# SBDS knockdown for 4 days in human foreskin fibroblasts

Human foreskin fibroblasts were transfected with siRNA against SBDS or with a non-targeting control siRNA and harvested four days later. SBDS is needed for the final maturation step of the 60S ribosomal subunit, in which eIF6 is released so the subunit can join into translating 80S ribosomes. Mutations in SBDS cause Shwachman-Diamond syndrome.

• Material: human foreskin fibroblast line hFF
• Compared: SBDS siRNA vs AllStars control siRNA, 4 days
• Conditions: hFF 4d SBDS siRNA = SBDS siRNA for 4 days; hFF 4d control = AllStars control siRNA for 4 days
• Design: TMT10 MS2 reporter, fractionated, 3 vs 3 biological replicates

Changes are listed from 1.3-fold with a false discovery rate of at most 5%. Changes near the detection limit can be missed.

Of 5068 proteins compared, 15 were higher and 19 lower in “hFF 4d SBDS siRNA” than in “hFF 4d control”.

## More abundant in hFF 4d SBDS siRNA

| gene | protein | fold | consistent replicates |
| --- | --- | --- | --- |
| TNXB | Tenascin-X | 1.7× | 3/3 |
| KNSTRN | Small kinetochore-associated protein | 1.6× | 3/3 |
| ADH1B/ADH1A/ADH1C | All-trans-retinol dehydrogenase [NAD(+)] ADH1B | 1.5× | 3/3 |
| VPS4B | Vacuolar protein sorting-associated protein 4B | 1.4× | 3/3 |
| DDX3Y | ATP-dependent RNA helicase DDX3Y | 1.4× | 3/3 |
| CRABP2 | Cellular retinoic acid-binding protein 2 | 1.4× | 3/3 |
| DNM1 | Dynamin-1 | 1.4× | 3/3 |
| BMP2K | BMP-2-inducible protein kinase | 1.4× | 3/3 |
| UBR7 | Putative E3 ubiquitin-protein ligase UBR7 | 1.4× | 3/3 |
| CARMIL1 | F-actin-uncapping protein LRRC16A | 1.3× | 3/3 |
| PODXL | Podocalyxin | 1.3× | 3/3 |
| CFDP1 | Craniofacial development protein 1 | 1.3× | 3/3 |
| ATP7B | Copper-transporting ATPase 2 | 1.3× | 3/3 |
| RGN | Regucalcin | 1.3× | 3/3 |
| F13A1 | Coagulation factor XIII A chain | 1.3× | 3/3 |

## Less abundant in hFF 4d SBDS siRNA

| gene | name | fold | consistent replicates |
| --- | --- | --- | --- |
| SBDS | Ribosome maturation protein SBDS | 2.2× | 3/3 |
| BCAR3 | Breast cancer anti-estrogen resistance protein 3 | 1.9× | 3/3 |
| TVP23B/TVP23C | Golgi apparatus membrane protein TVP23 homolog B | 1.9× | 2/2 |
| TFPI2 | Tissue factor pathway inhibitor 2 | 1.8× | 3/3 |
| FOXRED1 | FAD-dependent oxidoreductase domain-containing protein 1 | 1.6× | 3/3 |
| MT1E | Metallothionein-1E | 1.6× | 3/3 |
| CSF1 | Macrophage colony-stimulating factor 1 | 1.6× | 3/3 |
| SCD | Stearoyl-CoA desaturase | 1.5× | 3/3 |
| YBX3 | Y-box-binding protein 3 | 1.5× | 3/3 |
| TMT1A | Thiol S-methyltransferase TMT1A | 1.5× | 3/3 |
| SOD2 | Superoxide dismutase [Mn], mitochondrial | 1.5× | 3/3 |
| ICAM1 | Intercellular adhesion molecule 1 | 1.5× | 3/3 |
| PLAU | Urokinase-type plasminogen activator | 1.4× | 3/3 |
| MT2A | Metallothionein-2 | 1.4× | 3/3 |
| ADA | Adenosine deaminase | 1.4× | 3/3 |
| BCKDHA | 2-oxoisovalerate dehydrogenase subunit alpha, mitochondrial | 1.3× | 3/3 |
| STAU1 | Double-stranded RNA-binding protein Staufen homolog 1 | 1.3× | 3/3 |
| HMGA2 | High mobility group protein HMGI-C | 1.3× | 3/3 |
| TPM4 | Tropomyosin alpha-4 chain | 1.3× | 3/3 |

SBDS is reduced about two-fold, and most other changes are under two-fold. Several inflammation- and stress-responsive proteins are lower, including ICAM1, CSF1, SOD2 and the metallothioneins MT1E and MT2A, and TFPI2, SCD and PLAU decrease as well. Off-target effects of the siRNA cannot be excluded.